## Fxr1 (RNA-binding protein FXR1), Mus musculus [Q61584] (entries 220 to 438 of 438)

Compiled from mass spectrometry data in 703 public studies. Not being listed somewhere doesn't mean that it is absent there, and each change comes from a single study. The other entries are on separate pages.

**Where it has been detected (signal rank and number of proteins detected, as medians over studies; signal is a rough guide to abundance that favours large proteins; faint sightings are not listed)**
* IMG microglial cells: rank 2100 of 7700 (2 studies, 1800 to 2500)
* dentate gyrus granule cell layer: rank 1500 of 3700 (1 study)
* ileum: rank 1900 of 6100 (1 study)
* right atrium: rank 1800 of 5500 (2 studies, 940 to 2700)
* cecal submucosal edema: rank 1100 of 2100 (1 study)
* cerebral cortex: rank 1900 of 6300 (11 studies, middle half 1600 to 2200)
* kidney: rank 1900 of 5800 (20 studies, middle half 1700 to 2200)
* splenic red pulp macrophages: rank 2000 of 6400 (1 study)
* left atrium: rank 1800 of 5300 (2 studies, 770 to 2900)
* pancreas: rank 2200 of 7400 (2 studies, 1700 to 2700)
* naive CD8+ T cells: rank 1800 of 4700 (2 studies, 1500 to 2000)
* subcutaneous white adipose tissue: rank 2200 of 7100 (2 studies, 1300 to 3000)
* alveolar macrophages: rank 1600 of 4000 (1 study)
* brainstem: rank 1800 of 5000 (2 studies, 1700 to 1900)
* proximal colon: rank 2000 of 5900 (1 study)
* hippocampal graft (Homo sapiens with Mus musculus): rank 2300 of 7600 (1 study)
* preosteoclasts: rank 1900 of 5600 (1 study)
* blood basophils: rank 1600 of 3700 (1 study)
* hippocampus: rank 1800 of 4700 (26 studies, middle half 1600 to 2100)
* distal colon: rank 2000 of 6000 (1 study)
* peritoneal exudate cells: rank 1800 of 4700 (1 study)
* striatum: rank 1900 of 5400 (8 studies, middle half 1300 to 2900)
* liver endothelial cells: rank 1700 of 4100 (1 study)
* kidney tubules: rank 2100 of 6100 (2 studies, 1400 to 2800)
* liver: rank 1900 of 5200 (71 studies, middle half 1600 to 2500)
* 3T3-L1 adipocytes: rank 1500 of 3000 (1 study)
* bone marrow monocytes: rank 1700 of 4100 (1 study)
* paw skin: rank 2300 of 6900 (2 studies, 2200 to 2300)
* spinal cord: rank 2000 of 5300 (2 studies, 1800 to 2200)
* hepatoma cells: rank 2600 of 8600 (1 study)
* brain: rank 2100 of 5800 (33 studies, middle half 1600 to 2700)
* dorsal root ganglion macrophages: rank 1200 of 1900 (1 study)
* aorta: rank 1800 of 4400 (3 studies, 1500 to 2400)
* lymph node fibroblastic reticular cells: rank 1500 of 2800 (1 study)
* prefrontal cortex: rank 2100 of 5600 (4 studies, 1200 to 3100)
* immortalized bone marrow-derived macrophages: rank 1900 of 4400 (5 studies, 860 to 2000)
* bone marrow-derived dendritic cells: rank 1500 of 2900 (2 studies, 1400 to 1600)
* neocortex: rank 2100 of 5100 (1 study)
* intestinal crypts: rank 1800 of 3800 (2 studies, 1100 to 2400)
* BMA3.1A7 cells: rank 2100 of 5500 (1 study)
* brown adipose tissue: rank 2000 of 4600 (9 studies, middle half 1400 to 2200)
* Purkinje cells: rank 1500 of 2600 (1 study)
* spleen T cells: rank 1700 of 3300 (1 study)
* activated splenocytes: rank 2100 of 5000 (1 study)
* circle of Willis: rank 1800 of 4000 (1 study)
* marginal zone B cells: rank 2000 of 4900 (1 study)
* splenic marginal zone B cells: rank 2100 of 4900 (1 study)
* Hoxb8-derived macrophages: rank 2100 of 5100 (2 studies, 2000 to 2300)
* cortical GFP-negative cells: rank 1900 of 3900 (2 studies, 1800 to 1900)
* aortic root: rank 1500 of 2400 (1 study)
* cerebral microvessels: rank 1500 of 2300 (1 study)
* colon: rank 2100 of 4800 (7 studies, 860 to 2200)
* alveolar type 2 cells: rank 1900 of 3700 (1 study)
* naive CD4+ T cells: rank 2000 of 3800 (3 studies, 1600 to 2000)
* lens fiber cells: rank 1600 of 2400 (1 study)
* sciatic nerve: rank 2600 of 6700 (4 studies, 2500 to 2800)
* synovial fluid cells: rank 1800 of 3100 (1 study)
* cortex: rank 2100 of 4200 (1 study)
* calvaria: rank 2200 of 4600 (1 study)
* sperm: rank 2200 of 4600 (2 studies, 1700 to 2800)
* superior mesenteric artery: rank 1700 of 2400 (1 study)
* small intestine epithelium: rank 2200 of 4200 (2 studies, 1300 to 3100)
* brain endothelial cells: rank 2200 of 4300 (5 studies, 1600 to 2900)
* forearm bone: rank 2800 of 6400 (1 study)
* hypothalamus: rank 2800 of 6700 (4 studies, 2000 to 4100)
* pelvis: rank 2700 of 6100 (1 study)
* femur: rank 2800 of 6200 (1 study)
* cortico-hippocampal neurons: rank 2200 of 3800 (1 study)
* cultured hippocampal neurons: rank 2400 of 4400 (1 study)
* lung neutrophils: rank 2300 of 4200 (1 study)
* intestinal epithelial cells: rank 3100 of 7300 (1 study)
* Paneth cells (Mus musculus with Salmonella enterica): rank 2400 of 4600 (1 study)
* blood myeloid cells: rank 2800 of 6000 (1 study)
* cecum: rank 2400 of 4200 (1 study)
* Paneth cells: rank 2500 of 4600 (1 study)
* dentate gyrus: rank 2600 of 4700 (1 study)
* Hoxb8-derived neutrophils: rank 2500 of 3900 (1 study)
* inhibitory forebrain neurons: rank 2500 of 3800 (1 study)
* liver-recruited macrophages: rank 2800 of 4600 (1 study)
* gastric epithelial cells: rank 2900 of 4400 (1 study)
* epididymal white adipose tissue: rank 3500 of 6200 (3 studies, 2100 to 3800)
* midbrain: rank 3400 of 5100 (1 study)
* nucleus accumbens: rank 3600 of 5400 (1 study)

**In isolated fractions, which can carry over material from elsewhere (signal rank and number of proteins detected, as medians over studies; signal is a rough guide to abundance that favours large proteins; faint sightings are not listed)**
* testis, 80S ribosomes: rank 37 of 1400 (1 study)
* C2C12 cells, nucleus: rank 160 of 5800 (1 study)
* leptotene/zygotene spermatocytes, chromatin: rank 85 of 1700 (1 study)
* pachytene/diplotene/diakinesis spermatocytes, chromatin: rank 100 of 2000 (1 study)
* pluripotent stem cells, chromatin: rank 190 of 5600 (1 study)
* cytotoxic T cells, extracellular vesicles: rank 210 of 1500 (1 study)
* C2C12 cells, cytoplasm: rank 460 of 6900 (1 study)
* stem cells, chromatin: rank 400 of 4300 (1 study)
* B16-F10 cells, protein aggregates: rank 240 of 1400 (1 study)
* embryonic fibroblasts, chromatin gradient fraction 5: rank 160 of 570 (1 study)
* embryonic stem cells, nucleus: rank 440 of 4200 (3 studies, 350 to 650)
* embryonic stem cells, cytosol: rank 400 of 3300 (1 study)
* J774 macrophages, light membranes: rank 380 of 3100 (1 study)
* embryonic stem cells, mitotic chromosomes: rank 400 of 3100 (1 study)
* heart left ventricle, soluble fraction: rank 440 of 3800 (1 study)
* induced regulatory T cells, cell surface: rank 380 of 2400 (1 study)
* retina, membranes: rank 520 of 4200 (1 study)
* brown adipocytes, mitochondria: rank 480 of 3200 (1 study)
* iKras PDAC cells, RNA-bound proteins (OOPS interface): rank 400 of 2200 (1 study)
* RAW264.7 cells, phagosomes: rank 460 of 2800 (1 study)
* skeletal muscle, insoluble fraction: rank 380 of 1800 (1 study)
* pancreas, soluble fraction: rank 580 of 4000 (1 study)
* spinal cord, insoluble fraction: rank 570 of 3800 (1 study)
* frontal cortex, synaptosomes: rank 540 of 3000 (1 study)
* embryonic stem cells, acid-extracted histones: rank 350 of 1200 (1 study)
* bone marrow, cytoplasm: rank 890 of 7300 (1 study)
* embryonic fibroblasts, chromatin gradient fraction 4: rank 460 of 1900 (1 study)
* embryonic stem cells, nuclear extract: rank 630 of 3200 (2 studies, 380 to 880)
* epiblast stem cells, chromatin: rank 710 of 4000 (1 study)
* small intestinal epithelial cells, membranes: rank 950 of 6400 (1 study)
* GT1-7 cells, mitochondria: rank 710 of 3400 (1 study)
* retina photoreceptor segments, photoreceptor segments: rank 670 of 3000 (1 study)
* mesothelial cells, membranes: rank 950 of 6000 (1 study)
* GT1-7 cells, light organelle pellet: rank 750 of 3500 (1 study)
* liver, post-nuclear supernatant: rank 800 of 3800 (1 study)
* liver, extracellular matrix: rank 700 of 2800 (1 study)
* mesothelial cells, cytosol: rank 860 of 4200 (1 study)
* brown adipose tissue, mitochondria: rank 870 of 4300 (1 study)
* early differentiated embryonic stem cells, chromatin: rank 900 of 4200 (1 study)
* small intestinal epithelial cells, cytosol: rank 1000 of 4900 (1 study)
* hepatic stellate cells, membranes: rank 890 of 3900 (1 study)
* heart, membranes: rank 1000 of 4900 (1 study)
* retina outer nuclear layer, outer nuclear layer: rank 880 of 3200 (1 study)
* E0771 LM2 cells, plasma membrane: rank 900 of 3300 (1 study)
* embryonic stem cells, chromatin: rank 1000 of 4200 (3 studies, 980 to 1300)
* brain endothelial cells, extracellular vesicles: rank 1200 of 4900 (1 study)
* bone marrow, membranes: rank 1500 of 8500 (1 study)
* cerebral cortex, synaptoneurosomes: rank 1600 of 8600 (1 study)
* cerebral cortex, cytosol: rank 1600 of 8200 (1 study)
* gastrocnemius muscle, soluble fraction: rank 1200 of 4300 (1 study)
* hippocampus, cytosol: rank 1700 of 7800 (1 study)
* inferior colliculus, synaptosome-enriched P2 fraction: rank 1300 of 4700 (1 study)
* lung, nuclear extract: rank 1900 of 7400 (1 study)
* striatum, synaptosomes: rank 2000 of 7800 (1 study)
* gonadal white adipocytes, culture medium: rank 2000 of 6900 (1 study)
* kidney, nuclear extract: rank 2100 of 7200 (1 study)
* hippocampus, synaptosomes: rank 2300 of 8100 (1 study)

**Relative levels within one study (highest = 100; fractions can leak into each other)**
* germinal vesicle oocytes 100, blastocyst 80, metaphase II oocytes 74, 1-cell embryo 67, down to 8-cell embryo 26
* thymus 100, spleen 34, lung 13, kidney 12
* MII oocytes 100, late 1-cell embryo 88, blastocyst 71, late 2-cell embryo 57, down to morula 43
* skeletal muscle 100, muscle-tendon junction 99, tendon 42
* skeletal muscle 100, heart 65, bone marrow 36, lung 33, down to liver 21
* dorsal root ganglion 100, dorsal spinal cord 22, paw skin 22, sciatic nerve 17
* fractions of neural stem cells: cytosol 100, whole 61, nucleus 44
* fractions of 4T1 cells: large extracellular vesicles 100, blebbisomes 81, small extracellular vesicles 44, 2800 g pellet 36, down to motile vesicles 13

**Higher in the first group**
* LPS + IL-4 stimulation vs naive [primary B cells from mouse lymph nodes, activated in culture]: 2.9x (n=3)
* activated vs naive [primary B cells from mouse lymph nodes]: 3.4x (n=3)
* LPS and IL-4 (24 h) vs naive [CD19+ B cells sorted from lymph nodes of adult C57BL/6 mice]: 2.2x (n=3)
* TLR9 ligand added vs none, in wild-type B cells stimulated with anti-IgM and anti-CD40 [splenic CD23+ B cells from mice, purified and stimulated in vitro]: 1.4x (n=4)
* TLR9 ligand added vs none, in Rock1 knockout B cells stimulated with anti-IgM and anti-CD40 [splenic CD23+ B cells from mice, purified and stimulated in vitro]: 1.4x (n=4)
* anti-IgM (40 h) vs naive [B cells purified from lymph nodes of adult C57BL/6 mice]: 1.9x (n=3)
* anti-IgM + anti-CD40 (40 h) vs naive [B cells purified from lymph nodes of adult C57BL/6 mice]: 1.9x (n=3)
* anti-IgM + anti-CD40 + IL-4 (40 h) vs naive [B cells purified from lymph nodes of adult C57BL/6 mice]: 1.9x (n=3)
* anti-IgM + IL-4 (40 h) vs naive [B cells purified from lymph nodes of adult C57BL/6 mice]: 1.6x (n=3)
* CD3/CD28 stimulation for 48 h vs not stimulated, Foxk1 knockout [CD8+ T cells from wild-type mice]: 2.5x (n=4)
* DEN-induced tumor vs nontumor tissue of DEN-treated mice [mitochondria isolated from liver of adult C3H/HeJ mice]: 2.4x (n=9)
* 24 h activation with anti-CD3/CD28 vs resting, young mice [naive CD4+ T cells purified from spleens of mice]: 1.9x (n=3)
* 24 h 2D culture of primary hepatocytes vs whole liver [primary hepatocytes isolated from liver of adult male C57BL/6NTac mice and 2D-cultured vs liver of adult male C57BL/6NTac mice]: 2.2x (n=8)
* ERK inhibitor (24 h) vs DMSO [primary myoblasts isolated from mouse gastrocnemius muscle and expanded in culture]: 2.5x (n=3)
* Maea conditional knockout vs wild type [sorted blood reticulocytes of mice]: 1.3x (n=3)
* Ube2h conditional knockout vs wild type [sorted blood reticulocytes of mice]: 1.6x (n=3)
* Ypel5 conditional knockout vs wild type [sorted blood reticulocytes of mice]: 1.4x (n=3)
* Ube2h conditional knockout (Vav1-Cre) vs wild type [sorted blood reticulocytes of mice]: 1.9x (n=3)
* Maea conditional knockout (Vav1-Cre) vs wild type [sorted blood reticulocytes of mice]: 2.6x (n=2)
* activated (CD11a-positive) vs control (CD11a-negative) CD4+ T cells, in P2rx7 knockout mice [flow-sorted splenic CD4+ T cells from Plasmodium chabaudi-infected mice at day 6 of infection]: quantified only in P2rx7-/- activated (n=3)

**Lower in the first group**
* trametinib plus nintedanib (3 days) vs untreated [secreted proteins in concentrated culture supernatant of mouse 9091 pancreatic cancer cells]: 2.3x (n=3)
* trametinib plus nintedanib (7 days) vs untreated [secreted proteins in concentrated culture supernatant of mouse 9091 pancreatic cancer cells]: 2.3x (n=3)
* blastocyst vs full-grown oocyte [blastocysts from C57BL/6J female x PWK/PhJ male mice, cultured in vitro from 8-cell embryos vs full-grown oocytes of C57BL/6J female mice]: 1.5x (n=2)
* sorafenib vs DMSO [C2C12 mouse myotubes]: 1.9x (n=3)
* C. rodentium-attached vs non-attached cells, wild-type infection at 6 dpi [EpCAM+ colonic epithelial cells sorted from distal colon of C57BL/6 mice]: 1.4x (n=3)
* C. rodentium-attached vs non-attached cells, CRM12 infection at 6 dpi [EpCAM+ colonic epithelial cells sorted from distal colon of C57BL/6 mice]: 1.5x (n=3)
* epiblast-like cells (48 h differentiation) vs naive embryonic stem cells, both wild type [epiblast-like cells differentiated for 48 h from mouse J1 embryonic stem cells vs naive mouse J1 embryonic stem cells cultured in 2i/LIF]: 1.7x (n=3)
* COX10 knockout vs wild type [gastrocnemius muscle of adult male mice]: 1.9x (n=3)
* 120 h vs 0 h [mouse embryonic stem cell-derived gastruloids]: 1.7x (n=3)
* 72 h vs 0 h [mouse embryonic stem cell-derived gastruloids]: 1.5x (n=3)
* day 4 neutrophils vs day 0 progenitors, control cells [neutrophils differentiated from mouse Hoxb8 cells for 4 days vs mouse Hoxb8 cell-derived progenitors, before differentiation]: 3.8x (n=3)
* differentiated enterocyte-like state (Wnt inhibition with IWP-2) vs crypt-like state (Wnt stimulation with CHIR99021) [mini-gut organoids grown from mouse Lgr5+ intestinal stem cells in Matrigel]: 1.7x (n=3)
* differentiated (Wnt inhibition, IWP-2) vs crypt-like (Wnt stimulation, CHIR99021) [mini-gut organoids grown in Matrigel from mouse Lgr5+ intestinal stem cells]: 1.7x (n=3)
* late 2-cell embryo vs late 1-cell embryo [mouse oocytes and preimplantation embryos]: 1.5x (n=3)
* postnatal day 30 vs postnatal day 1, wild type [whole lenses of postnatal day 30 C57BL/6J mice vs whole lenses of postnatal day 1 C57BL/6J mice]: 1.3x (n=3)
* 8F mini-oocytes (day 21) vs in vivo fully grown oocytes [oocyte-like cells (mini-oocytes) induced in culture from mouse embryonic stem cells vs fully grown oocytes collected from ovaries of mice]: 1.9x (n=3)
* valinomycin with oleic acid vs valinomycin alone [mouse NIH-3T3 fibroblasts]: 1.9x (n=3)
* Pkp2 conditional knockout vs control [right ventricle of mice]: 1.3x (n=5)
* p300/CBP double knockout (day 5) vs wild type [tibialis anterior skeletal muscle of adult mice]: 1.5x (n=3)
* C26 cancer cachexia vs saline-injected control [myofibrillar fraction of gastrocnemius muscle of male CD2F1 mice]: 1.8x (n=6)
* human aromatase overexpression (AROM+) vs wild type [testis of 11-month-old male mice]: 1.9x (n=3)
* Mov10l1 conditional knockout vs littermate control [testes of adult mice]: 1.6x (n=5)
* NHWD870 (4 mg/kg, 3 weeks) vs untreated [testis of six-week-old male C57 mice]: 1.5x (n=3)

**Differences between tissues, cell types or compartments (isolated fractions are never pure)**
* MoVes vs large EVs [extracellular vesicles from mouse 4T1 breast cancer cells]: 8.7x lower (n=3)
* brain capillary fraction vs whole brain lysate [Mus musculus]: 1.6x higher (n=4)
* isolated brain endothelial cells vs full brain tissue [Mus musculus]: 1.5x higher (n=4)
* dorsal spinal cord vs dorsal root ganglia [Mus musculus]: 4.5x lower (n=6)
* nucleus vs cytosol [mouse neural stem cells]: 2.3x lower (n=4)
* outer nuclear layer vs photoreceptor segments, in control mice [Mus musculus]: 1.5x lower (n=6)
* epithelial cell-enriched fraction vs whole jejunum tissue [Mus musculus]: 1.7x higher (n=9)
* TIS vs parental cell lysate [Mus musculus T-cell blasts]: 2.6x lower (n=3)
* exosomes vs parental cell lysate [Mus musculus T-cell blasts]: 2.9x lower (n=3)
* exosomes vs parental cell lysate [Mus musculus T-cell blasts]: 17x lower (n=3)
* tendon vs central muscle [soleus muscle of mice, dissected into parts]: 2.4x lower (n=4)
* tendon vs muscle-tendon junction [soleus muscle of mice, dissected into parts]: 2.4x lower (n=4)
* thymus vs spleen [Mus musculus]: 2.6x higher (n=3)

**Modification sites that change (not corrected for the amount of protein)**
* S432 phosphorylation (Q61584): 450 mOsm/l medium vs 350 mOsm/l control, both at 37 °C [quiescent primary lung fibroblasts from mice, grown to confluence in culture]: 1.4x higher (n=2)
* S438 phosphorylation (Q61584): JAK2 V617F vs wild-type JAK2, both untreated [mouse Ba/F3 pro-B cells expressing JAK2]: 1.6x higher (n=4)
* S438 phosphorylation (Q61584): long-acting glucagon analogue vs vehicle, chow diet [liver of mice]: 1.6x higher (n=4)
* S449 and/or S452 phosphorylation (Q61584): EPO vs untreated, wild-type JAK2 [mouse Ba/F3 pro-B cells expressing JAK2]: 2.1x higher (n=4)
* S449 and/or S452 phosphorylation (Q61584): ruxolitinib and EPO vs EPO alone, wild-type JAK2 [mouse Ba/F3 pro-B cells expressing JAK2]: 2.2x lower (n=4)
* S492 phosphorylation (Q61584): norepinephrine (30 min) vs untreated [isolated pancreatic islets of mice]: 2x lower (n=3)
* S514 phosphorylation (Q61584): ErbB2 knock-in with ERRα knockout vs wild type [hearts of 15-week-old male FVB mice]: 3x lower (n=5)
* S602 phosphorylation (Q61584): high KCl (56 mM, 5 min) vs low KCl (5.6 mM, 5 min) [cultured hippocampal neurons from mouse embryos (DIV21)]: 1.5x lower (n=4)
* S641 phosphorylation (Q61584): 72 h of epiblast-like cell induction vs untreated [mouse embryonic stem cells (E14TG2a) differentiated towards epiblast-like cells]: 2.7x lower (n=4)
* S643 phosphorylation (Q61584): ruxolitinib and EPO vs EPO alone, wild-type JAK2 [mouse Ba/F3 pro-B cells expressing JAK2]: 1.6x higher (n=4)
* S643 phosphorylation (Q61584): quizartinib (1.5 h) vs untreated [mouse Ba/F3 cells expressing FLT3-ITD with the insertion in the juxtamembrane domain]: 2x higher (n=4)
* S643 phosphorylation (Q61584): 450 mOsm/l medium vs 350 mOsm/l control, both at 37 °C [quiescent primary lung fibroblasts from mice, grown to confluence in culture]: 1.7x higher (n=2)
* T398 and/or S401 phosphorylation (Q61584): ruxolitinib and EPO vs EPO alone, wild-type JAK2 [mouse Ba/F3 pro-B cells expressing JAK2]: quantified only in WT RUX+EPO (n=4)
* T520 phosphorylation (Q61584): chronic insulin vs untreated, both insulin-stimulated [mouse 3T3-L1 adipocytes differentiated in culture]: 6.8x lower (n=4)
* T540 phosphorylation (Q61584): 32 °C vs 37 °C, both in 350 mOsm/l medium [quiescent primary lung fibroblasts from mice, grown to confluence in culture]: 1.6x lower (n=2)